== Proteins secreted into serum-free medium by the human yolk-sac tumor cell line 1411H [1-331 of 994] ==

1411H cells come from a human yolk-sac tumor, a non-seminomatous germ cell tumor. The cells were washed thoroughly and kept for 24 hours in serum-free medium. The conditioned medium was then collected, filtered and precipitated to capture the proteins the cells release.

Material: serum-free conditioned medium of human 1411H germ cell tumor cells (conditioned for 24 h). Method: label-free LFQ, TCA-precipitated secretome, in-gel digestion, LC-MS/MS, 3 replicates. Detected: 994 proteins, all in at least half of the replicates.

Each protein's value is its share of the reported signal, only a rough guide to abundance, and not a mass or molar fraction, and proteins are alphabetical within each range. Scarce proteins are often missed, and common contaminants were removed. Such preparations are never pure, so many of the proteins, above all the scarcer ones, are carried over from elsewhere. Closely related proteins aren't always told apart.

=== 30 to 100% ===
FN1 [P02751]: annotated in: secreted and extracellular space.

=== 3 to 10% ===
ENO1 [P06733]: annotated in: cytoplasm and cell membrane; GAPDH [P04406]: annotated in: cytoplasm and cytosol.

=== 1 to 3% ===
ACTG1 [P63261]: annotated in: cytoplasm and cytoskeleton; ALDOA [P04075]: annotated in: cytoplasm and myofibril; HNRNPA1/HNRNPA1L2 [P09651]: annotated in: nucleus and cytoplasm; HSPA8 [P11142]: annotated in: cytoplasm and melanosome; IGFBP6 [P24592]: annotated in: secreted; TPI1 [P60174]: annotated in: cytoplasm.

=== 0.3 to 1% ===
CALR [P27797]: annotated in: endoplasmic reticulum and cytoplasm; CLSTN1 [O94985]: annotated in: postsynaptic cell membrane and endoplasmic reticulum; COCH [O43405]: annotated in: secreted and extracellular space; COL4A2 [P08572]: annotated in: secreted and extracellular space; CSE1L [P55060]: annotated in: cytoplasm and nucleus; CST1 [P01037]: annotated in: secreted; DAG1 [Q14118]: annotated in: secreted and extracellular space; EEF1A1/EEF1A1P5 [P68104]: annotated in: cytoplasm and nucleus; FBLN1 [P23142]: annotated in: secreted and extracellular space; FBLN2 [P98095]: annotated in: secreted and extracellular space; FLNA [P21333]: annotated in: cytoplasm and cell cortex; FSCN1 [Q16658]: annotated in: cytoplasm and cytosol; GSN [P06396]: annotated in: cytoplasm and cytoskeleton; HNRNPA2B1 [P22626]: annotated in: nucleus and nucleoplasm; HSP90AA1 [P07900]: annotated in: nucleus and cytoplasm; HSPA5 [P11021]: annotated in: endoplasmic reticulum and melanosome; LAMA1 [P25391]: annotated in: secreted and extracellular space; LDHB [P07195]: annotated in: cytoplasm and mitochondrion; MDH2 [P40926]: annotated in: mitochondrion; NCL [P19338]: annotated in: nucleus and nucleolus; NPC2 [P61916]: annotated in: secreted and endoplasmic reticulum; NPM1 [P06748]: annotated in: nucleus and nucleolus; NRCAM [Q92823]: annotated in: cell membrane and cell projection; PDIA3 [P30101]: annotated in: endoplasmic reticulum and melanosome; PFN1 [P07737]: annotated in: cytoplasm and cytoskeleton; PGK1 [P00558]: annotated in: cytoplasm and cytosol; PKM [P14618]: annotated in: cytoplasm and nucleus; PPIA [P62937]: annotated in: cytoplasm and secreted; PPIB [P23284]: annotated in: virion and endoplasmic reticulum.
PRDX1 [Q06830]: annotated in: cytoplasm and melanosome; QSOX1 [O00391]: annotated in: Golgi and secreted; VCAN [P13611]: annotated in: secreted and extracellular space.

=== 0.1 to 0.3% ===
ACAT2 [Q9BWD1]: annotated in: cytoplasm and cytosol; ACTN1 [P12814]: annotated in: cytoplasm and cytoskeleton; AGRN [O00468]: annotated in: secreted and extracellular space; AHCY [P23526]: annotated in: cytoplasm and melanosome; ALCAM [Q13740]: annotated in: cell membrane and cell projection; ARHGDIA [P52565]: annotated in: cytoplasm; B4GALT1 [P15291]: annotated in: Golgi and cell membrane; BCAM [P50895]: annotated in: cell membrane; BTD [P43251]: annotated in: secreted and extracellular space; CDH2 [P19022]: annotated in: cell membrane and sarcolemma; CER1 [O95813]: annotated in: secreted; CFL1 [P23528]: annotated in: nucleus and cytoplasm; CKB [P12277]: annotated in: cytoplasm and cytosol; CLSTN3 [Q9BQT9]: annotated in: postsynaptic cell membrane and endoplasmic reticulum; CLTC [Q00610]: annotated in: cytoplasmic vesicle membrane and membrane; COL4A1 [P02462]: annotated in: secreted and extracellular space; COL6A1 [P12109]: annotated in: secreted and extracellular space; CST3 [P01034]: annotated in: secreted; CTSV [O60911]: annotated in: lysosome; DDB1 [Q16531]: annotated in: cytoplasm and nucleus; DKK3 [Q9UBP4]: annotated in: secreted; EEF1G [P26641]; EEF2 [P13639]: annotated in: cytoplasm and nucleus.
EPCAM [P16422]: annotated in: lateral cell membrane and cell junction; EZR [P15311]: annotated in: apical cell membrane and cell projection; F11R [Q9Y624]: annotated in: cell junction and tight junction; FASN [P49327]: annotated in: cytoplasm and melanosome; FLNB [O75369]: annotated in: cytoplasm and cell cortex; FUS [P35637]: annotated in: nucleus; GOLM1 [Q8NBJ4]: annotated in: Golgi; H2AC20/H2AC18 [Q16777]: annotated in: nucleus and chromosome; H2BC13/H2BC14/H2BC15/… [Q99880]: annotated in: nucleus and chromosome; HDGF [P51858]: annotated in: nucleus and cytoplasm; HMGN3 [Q15651]: annotated in: nucleus; HNRNPA3 [P51991]: annotated in: nucleus; HNRNPAB [Q99729]: annotated in: nucleus and cytoplasm; HNRNPD [Q14103]: annotated in: nucleus and cytoplasm; HNRNPK [P61978]: annotated in: cytoplasm and nucleus; HNRNPL [P14866]: annotated in: nucleus and nucleoplasm; HSP90AB1 [P08238]: annotated in: cytoplasm and melanosome; HSPA1B/HSPA1A [P0DMV9]: annotated in: cytoplasm and cytoskeleton; HSPA4 [P34932]: annotated in: cytoplasm; HSPD1 [P10809]: annotated in: mitochondrion; IDH1 [O75874]: annotated in: cytoplasm and cytosol; IGF2R [P11717]: annotated in: Golgi and endosome membrane; ILF3 [Q12906]: annotated in: nucleus and nucleolus.
KRT18 [P05783]: annotated in: nucleus and cytoplasm; KRT19 [P08727]; KRT8 [P05787]: annotated in: cytoplasm and nucleus; LAMB1 [P07942]: annotated in: secreted and extracellular space; LAMC1 [P11047]: annotated in: secreted and extracellular space; MDH1 [P40925]: annotated in: cytoplasm and cytosol; NME2 [P22392]: annotated in: cytoplasm and cell projection; NPEPPS [P55786]: annotated in: cytoplasm and cytosol; PCNA [P12004]: annotated in: nucleus; PCSK9 [Q8NBP7]: annotated in: cytoplasm and secreted; PDIA4 [P13667]: annotated in: endoplasmic reticulum and melanosome; PRKCSH [P14314]: annotated in: endoplasmic reticulum; PROS1 [P07225]: annotated in: secreted; PSAT1 [Q9Y617]; PSMA6 [P60900]: annotated in: cytoplasm and nucleus; PSMB5 [P28074]: annotated in: cytoplasm and nucleus; PSMB6 [P28072]: annotated in: cytoplasm and nucleus; PTBP1 [P26599]: annotated in: nucleus; PTK7 [Q13308]: annotated in: membrane and cell junction; PTPRK [Q15262]: annotated in: cell junction and adherens junction; RACK1 [P63244]: annotated in: cell membrane and cytoplasm; RBBP4 [Q09028]: annotated in: nucleus and chromosome; RCC2 [Q9P258]: annotated in: nucleus and nucleolus.
RPS27A/UBC [P62979]: annotated in: cytoplasm and nucleus; SERPINE2 [P07093]: annotated in: secreted and extracellular space; SFPQ [P23246]: annotated in: nucleus and cytoplasm; SOD1 [P00441]: annotated in: cytoplasm and nucleus; SPARC [P09486]: annotated in: secreted and extracellular space; SPINT1 [O43278]: annotated in: secreted and cytoplasm; TCP1 [P17987]: annotated in: cytoplasm and cytosol; TFRC [P02786]: annotated in: cell membrane and melanosome; TKT [P29401]; TUBA1B/TUBA4A [P68363]: annotated in: cytoplasm and cytoskeleton; TUBB4B/TUBB4A [P68371]: annotated in: cytoplasm and cytoskeleton; VCP [P55072]: annotated in: cytoplasm and cytosol; YBX1 [P67809]: annotated in: cytoplasm and nucleus.

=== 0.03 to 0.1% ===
ACAA2 [P42765]: annotated in: mitochondrion; ACLY [P53396]: annotated in: cytoplasm and cytosol; ACTN4 [O43707]: annotated in: nucleus and cytoplasm; ADAM10 [O14672]: annotated in: cell membrane and Golgi; ADGRG6 [Q86SQ4]: annotated in: cell membrane; ADH5 [P11766]: annotated in: cytoplasm; AEBP1 [Q8IUX7]: annotated in: secreted and cytoplasm; ALDOC [P09972]; APEH [P13798]: annotated in: cytoplasm; APEX1 [P27695]: annotated in: nucleus and nucleolus; APOE [P02649]: annotated in: secreted and extracellular space; APP [P05067]: annotated in: cell membrane and membrane; ARCN1 [P48444]: annotated in: cytoplasm and Golgi; ATRN [O75882]: annotated in: cell membrane and secreted; B4GAT1 [O43505]: annotated in: Golgi; CALU [O43852]: annotated in: endoplasmic reticulum and Golgi; CAP1 [Q01518]: annotated in: cell membrane; CAPZA1 [P52907]: annotated in: cytoplasm and cytoskeleton; CCT2 [P78371]: annotated in: cytoplasm; CCT6A [P40227]: annotated in: cytoplasm; CCT7 [Q99832]: annotated in: cytoplasm; CCT8 [P50990]: annotated in: cytoplasm and cytoskeleton; CDH1 [P12830]: annotated in: cell junction and adherens junction; CIRBP [Q14011]: annotated in: nucleus and nucleoplasm; CLIC1 [O00299]: annotated in: nucleus and cytoplasm; CLU [P10909]: annotated in: secreted and cytoplasm; COL18A1 [P39060]: annotated in: secreted and extracellular space; COL2A1 [P02458]: annotated in: secreted and extracellular space.
CRABP2 [P29373]: annotated in: cytoplasm and endoplasmic reticulum; CRLF1 [O75462]: annotated in: secreted; CTSD [P07339]: annotated in: lysosome and melanosome; CTSZ [Q9UBR2]: annotated in: lysosome; DDX39B [Q13838]: annotated in: nucleus and cytoplasm; DPYSL2 [Q16555]: annotated in: cytoplasm and cytosol; DSG2 [Q14126]: annotated in: cell membrane and cell junction; ECM1 [Q16610]: annotated in: secreted and extracellular space; EIF3B [P55884]: annotated in: cytoplasm and stress granule; EIF3I [Q13347]: annotated in: cytoplasm; EIF6 [P56537]: annotated in: cytoplasm and nucleus; ENPP2 [Q13822]: annotated in: secreted; EPHA1 [P21709]: annotated in: cell membrane; EWSR1 [Q01844]: annotated in: nucleus and cytoplasm; FBN2 [P35556]: annotated in: secreted and extracellular space; FKBP3 [Q00688]: annotated in: nucleus; FSTL1 [Q12841]: annotated in: secreted; FUBP1 [Q96AE4]: annotated in: nucleus; GANAB [Q14697]: annotated in: endoplasmic reticulum and Golgi; GGCT [O75223]; GGH [Q92820]: annotated in: secreted and extracellular space; GNS [P15586]: annotated in: lysosome; GOT1 [P17174]: annotated in: cytoplasm; GOT2 [P00505]: annotated in: mitochondrion and cell membrane; GPC4 [O75487]: annotated in: cell membrane and secreted; GPI [P06744]: annotated in: cytoplasm and secreted; H1-4 [P10412]: annotated in: nucleus and chromosome; H3C1 [P68431]: annotated in: nucleus and chromosome.
H4C1 [P62805]: annotated in: nucleus and chromosome; HMGA1 [P17096]: annotated in: nucleus and chromosome; HMGB2 [P26583]: annotated in: nucleus and chromosome; HNRNPA0 [Q13151]: annotated in: nucleus; HNRNPC [B4DY08]; HNRNPF [P52597]: annotated in: nucleus and nucleoplasm; HNRNPH1 [P31943]: annotated in: nucleus and nucleoplasm; HNRNPR [O43390]: annotated in: nucleus and microsome; HNRNPU [Q00839]: annotated in: nucleus and chromosome; HSP90B1 [P14625]: annotated in: endoplasmic reticulum and sarcoplasmic reticulum lumen; HSPA9 [P38646]: annotated in: mitochondrion and nucleus; HSPE1 [P61604]: annotated in: mitochondrion; HSPG2 [P98160]: annotated in: secreted and extracellular space; HYOU1 [Q9Y4L1]: annotated in: endoplasmic reticulum; IGFBP4 [P22692]: annotated in: secreted; ILF2 [Q12905]: annotated in: nucleus and nucleolus; ISYNA1 [Q9NPH2]: annotated in: cytoplasm; KHDRBS1 [Q07666]: annotated in: nucleus and cytoplasm; KHSRP [Q92945]: annotated in: nucleus and cytoplasm; LAMA5 [O15230]: annotated in: secreted and extracellular space; LAP3 [P28838]: annotated in: cytoplasm; LIN28A [Q9H9Z2]: annotated in: cytoplasm and rough endoplasmic reticulum; LMAN2 [Q12907]: annotated in: endoplasmic reticulum and Golgi; LMNB1 [P20700]: annotated in: nucleus; LMNB2 [Q03252]: annotated in: nucleus; LSR [Q86X29]: annotated in: cell membrane and cell junction; MAN1A1 [P33908]: annotated in: Golgi; MATN3 [O15232]: annotated in: secreted.
MFAP2 [P55001]: annotated in: secreted and extracellular space; MTAP [Q13126]: annotated in: cytoplasm and nucleus; MYDGF [Q969H8]: annotated in: secreted and endoplasmic reticulum; MYH9 [P35579]: annotated in: cytoplasm and cytoskeleton; NASP [P49321]: annotated in: cytoplasm and nucleus; NECTIN2 [Q92692]: annotated in: cell membrane; NHERF1 [O14745]: annotated in: cytoplasm and apical cell membrane; NONO [Q15233]: annotated in: nucleus and nucleolus; NUCKS1 [Q9H1E3]: annotated in: nucleus and chromosome; OLA1 [Q9NTK5]: annotated in: cytoplasm and nucleus; P4HB [P07237]: annotated in: endoplasmic reticulum and melanosome; PA2G4 [Q9UQ80]: annotated in: cytoplasm and nucleus; PABPC1 [P11940]: annotated in: cytoplasm and stress granule; PAM [P19021]: annotated in: cytoplasmic vesicle and secretory vesicle membrane; PARK7 [Q99497]: annotated in: cell membrane and cytoplasm; PARP1 [P09874]: annotated in: chromosome and nucleus; PCBP1 [Q15365]: annotated in: nucleus and cytoplasm; PCDH1 [Q08174]: annotated in: cell junction and cell membrane; PCOLCE2 [Q9UKZ9]: annotated in: secreted; PDIA6 [Q15084]: annotated in: endoplasmic reticulum and cell membrane; PEBP1 [P30086]: annotated in: cytoplasm; PEPD [P12955]; PGD [P52209]: annotated in: cytoplasm; PGM1 [P36871]: annotated in: cytoplasm; PLXNB2 [O15031]: annotated in: cell membrane; PRCP [P42785]: annotated in: lysosome; PRDX2 [P32119]: annotated in: cytoplasm; PRPF19 [Q9UMS4]: annotated in: nucleus and nucleoplasm.
PRTG [Q2VWP7]: annotated in: membrane; PSMA2 [P25787]: annotated in: cytoplasm and nucleus; PSMB1 [P20618]: annotated in: cytoplasm and nucleus; PSMB4 [P28070]: annotated in: cytoplasm and nucleus; PSMB7 [Q99436]: annotated in: cytoplasm and nucleus; PVR [P15151]: annotated in: cell membrane and secreted; RAD23B [P54727]: annotated in: nucleus and cytoplasm; RAN [P62826]: annotated in: nucleus and cytoplasm; RBMX/RBMXL1 [P38159]: annotated in: nucleus; RCC1 [P18754]: annotated in: nucleus and chromosome; RPL10A [P62906]: annotated in: cytoplasm; RRBP1 [Q9P2E9]: annotated in: endoplasmic reticulum; SAFB [Q15424]: annotated in: nucleus; SERPINH1 [P50454]: annotated in: endoplasmic reticulum; SEZ6L [Q9BYH1]: annotated in: endoplasmic reticulum; SF3B3 [Q15393]: annotated in: nucleus; SLC2A3/SLC2A14 [P11169]: annotated in: cell membrane and perikaryon; SLC3A2 [P08195]: annotated in: apical cell membrane and cell membrane; SLIT3 [O75094]: annotated in: secreted; SNRPD3 [P62318]: annotated in: cytoplasm and cytosol; SPTBN1 [Q01082]: annotated in: cytoplasm and cytoskeleton; SRSF1 [Q07955]: annotated in: cytoplasm and nucleus; SSB [P05455]: annotated in: nucleus; STIP1 [P31948]: annotated in: cytoplasm and nucleus; STRAP [Q9Y3F4]: annotated in: cytoplasm and nucleus; SUPT16H [Q9Y5B9]: annotated in: nucleus and chromosome; SYNCRIP [O60506]: annotated in: cytoplasm and microsome; TBL1XR1 [Q9BZK7]: annotated in: nucleus.
TRIM28 [Q13263]: annotated in: nucleus; TUBB [P07437]: annotated in: cytoplasm and cytoskeleton; TUBB2B [Q9BVA1]: annotated in: cytoplasm and cytoskeleton; TWSG1 [Q9GZX9]: annotated in: secreted; UBA1 [P22314]: annotated in: cytoplasm and mitochondrion; VIL1 [P09327]: annotated in: cytoplasm and cytoskeleton; WDR1 [O75083]: annotated in: cytoplasm and cytoskeleton; XRCC5 [P13010]: annotated in: nucleus and nucleolus; XRCC6 [P12956]: annotated in: nucleus and chromosome.

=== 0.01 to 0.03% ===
ACTL6A [O96019]: annotated in: nucleus; AHSA1 [O95433]: annotated in: cytoplasm and cytosol; ATIC [P31939]: annotated in: cytoplasm and cytosol; BSG [P35613]: annotated in: melanosome and cell membrane; BUB3 [O43684]: annotated in: nucleus and chromosome; CADM1 [Q9BY67]: annotated in: cell membrane and synapse; CCT3 [P49368]: annotated in: cytoplasm; CCT4 [P50991]: annotated in: cytoplasm and melanosome; CCT5 [P48643]: annotated in: cytoplasm and cytoskeleton; CD46 [P15529]: annotated in: cytoplasmic vesicle and secretory vesicle; CNBP [P62633]: annotated in: nucleus and cytoplasm; CNDP2 [Q96KP4]: annotated in: cytoplasm; COL5A1 [P20908]: annotated in: secreted and extracellular space; CPSF1 [Q10570]: annotated in: nucleus and nucleoplasm; CPSF6 [Q16630]: annotated in: nucleus and nucleoplasm.
DLD [P09622]: annotated in: mitochondrion and nucleus; DNAJB11 [Q9UBS4]: annotated in: endoplasmic reticulum; DNASE2 [O00115]: annotated in: lysosome; DPP3 [Q9NY33]: annotated in: cytoplasm and cytosol; EIF4B [P23588]; EIF5A/EIF5AL1 [P63241]: annotated in: cytoplasm and nucleus; ELAVL1 [Q15717]: annotated in: cytoplasm and nucleus; EPHA4 [P54764]: annotated in: cell membrane and cell projection; ERO1A [Q96HE7]: annotated in: endoplasmic reticulum and Golgi; FAM3C [Q92520]: annotated in: secreted and cytoplasmic vesicle; GALM [Q96C23]: annotated in: cytoplasm; GDI1 [P31150]: annotated in: cytoplasm and Golgi; GPC1 [P35052]: annotated in: cell membrane and endosome; GSTP1 [P09211]: annotated in: cytoplasm and mitochondrion; H1-2 [P16403]: annotated in: nucleus and chromosome.
HNRNPDL [O14979]: annotated in: nucleus and cytoplasm; KIT [P10721]: annotated in: cell membrane and cytoplasm; KTN1 [Q86UP2]: annotated in: endoplasmic reticulum; LAMP1 [P11279]: annotated in: lysosome and endosome membrane; LGALS1 [P09382]: annotated in: secreted and extracellular space; LRP1 [Q07954]: annotated in: cell membrane and membrane; LTBP1 [Q14766]: annotated in: secreted and extracellular space; NOTCH3 [Q9UM47]: annotated in: cell membrane and nucleus; PCDHB8 [Q9UN66]: annotated in: cell membrane; PFAS [O15067]: annotated in: cytoplasm; PRMT1 [Q99873]: annotated in: nucleus and nucleoplasm; PRSS8 [Q16651]: annotated in: cell membrane and secreted; PTGR1 [Q14914]: annotated in: cytoplasm; RPA1 [P27694]: annotated in: nucleus and pml body; RPL12 [P30050]: annotated in: cytoplasm.
RPL5 [P46777]: annotated in: cytoplasm and nucleus; RPL6 [Q02878]: annotated in: cytoplasm and cytosol; RUVBL1 [Q9Y265]: annotated in: nucleus and nucleoplasm; SDC4 [P31431]: annotated in: membrane and secreted; SDCBP [O00560]: annotated in: cell junction and focal adhesion; SF3A1 [Q15459]: annotated in: nucleus; SNRNP70 [P08621]: annotated in: nucleus and nucleoplasm; SORD [Q00796]: annotated in: mitochondrion and cell projection; TLN1 [Q9Y490]: annotated in: cell projection and ruffle membrane; TXNRD1 [Q16881]: annotated in: cytoplasm and nucleus; UBE2L3 [P68036]: annotated in: nucleus and cytoplasm; UBE2V1/UBE2V2 [Q13404]: annotated in: nucleus; VASN [Q6EMK4]: annotated in: membrane and secreted; WARS1 [P23381]: annotated in: cytoplasm.

Fibronectin dominates the medium. It is joined by basement-membrane components, including laminin alpha-1, beta-1 and gamma-1 and type IV collagen alpha-1 and alpha-2, as well as fibulins, versican and IGFBP6. Abundant cytoplasmic proteins such as GAPDH, enolase, triosephosphate isomerase and heat shock proteins also appear, which likely reflects release from dying or damaged cells and not classical secretion.